Mouse OT-I CD8+ T cell lipids after 5 days of phosphoethanolamine supplementation (negative ion mode)

Splenocytes from OT-I mice, whose CD8+ T cells carry a transgenic receptor for the ovalbumin peptide SIINFEKL, were activated with the peptide and IL-2 and then expanded in RPMI. Some cultures were given phosphoethanolamine for the 5 days before harvest, at the concentration found in a medium modelled on tumour interstitial fluid, and were harvested at day 7 after activation. Phosphoethanolamine is an intermediate of the CDP-ethanolamine (Kennedy) pathway, in which it is converted to CDP-ethanolamine and joined to diacylglycerol to make phosphatidylethanolamine. Lipids were extracted from whole cell pellets and compared with cells kept in unsupplemented RPMI.

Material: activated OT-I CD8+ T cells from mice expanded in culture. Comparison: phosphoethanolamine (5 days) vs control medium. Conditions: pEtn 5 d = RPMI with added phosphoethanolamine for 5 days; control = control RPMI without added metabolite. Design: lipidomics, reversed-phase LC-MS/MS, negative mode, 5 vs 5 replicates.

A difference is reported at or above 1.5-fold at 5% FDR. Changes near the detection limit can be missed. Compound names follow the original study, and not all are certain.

Of 58 compounds tested, 13 were higher and 10 lower in “pEtn 5 d” than in “control”.

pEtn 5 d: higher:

| Compound | Fold change | Consistent replicates |
| --- | --- | --- |
| PE O-16:1_16:1 | 9.4-fold | 5/5 |
| PE O-16:1_18:2 | 7.2-fold | 5/5 |
| PE O-18:1_18:2 | 6.1-fold | 5/5 |
| PE 18:1_20:1 | 6-fold | 5/5 |
| PE O-18:1_18:1 | 5.1-fold | 5/5 |
| PE 34:3 | 4-fold | 5/5 |
| PE 18:1_22:5 | 2.5-fold | 5/5 |
| PE 16:0_18:0 | 2.3-fold | 5/5 |
| PE 17:0_18:1 | 2.3-fold | 5/5 |
| PE 18:0_22:4 | 2.2-fold | 5/5 |
| PE 18:0_20:3 | 2.2-fold | 5/5 |
| PE O-18:1_20:1 | 2-fold | 5/5 |
| PE O-18:1_20:4 | 1.5-fold | 5/5 |

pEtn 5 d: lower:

| Compound | Fold change | Consistent replicates |
| --- | --- | --- |
| PI 18:0_18:0 | 2.5-fold | 5/5 |
| GM1 d34:1 | 2.4-fold | 5/5 |
| PI 17:0_18:1 | 2.3-fold | 5/5 |
| BMP 18:0_20:4 | 2.1-fold | 5/5 |
| LPI 18:0 | 2.1-fold | 5/5 |
| PI 16:0_16:1 | 1.8-fold | 5/5 |
| PI 18:0_18:1 | 1.8-fold | 5/5 |
| PI 18:0_20:5 | 1.8-fold | 4/5 |
| PI 17:0_20:4 | 1.7-fold | 5/5 |
| PI 18:0_18:2 | 1.6-fold | 5/5 |

The species that rise are all phosphatidylethanolamines, and several of the largest increases are ether-linked forms (O-16:1 and O-18:1), which fits extra ethanolamine headgroup flowing through the Kennedy pathway. Several phosphatidylinositol species fall, along with a lysophosphatidylinositol and a bis(monoacylglycero)phosphate.